Rattus norvegicus RGD1564420, similar to Hypothetical protein MGC31278

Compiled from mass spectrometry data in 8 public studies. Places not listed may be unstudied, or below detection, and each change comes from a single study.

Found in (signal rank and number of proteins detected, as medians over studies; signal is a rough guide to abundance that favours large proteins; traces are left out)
neurointermediate lobe of pituitary [#920 of 7800 (1 study)]
left atrium [#1300 of 5600 (1 study)]
right atrium [#1400 of 5700 (1 study)]
left ventricle [#1400 of 5400 (1 study)]
right ventricle [#1800 of 5300 (1 study)]
oligodendrocyte precursor cells [#1500 of 3400 (1 study)]
Sertoli cells [#1800 of 4400 (1 study)]
R28 cells [#2400 of 4200 (1 study)]
cardiomyocytes [#3700 of 5500 (1 study)]

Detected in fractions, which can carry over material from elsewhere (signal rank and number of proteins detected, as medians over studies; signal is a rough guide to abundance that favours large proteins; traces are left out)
L6 myoblasts, membranes [#1500 of 6200 (1 study)]

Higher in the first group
Tbx18 transduction vs GFP transduction, in neonatal rat ventricular myocytes in culture: 1.3× (n=5)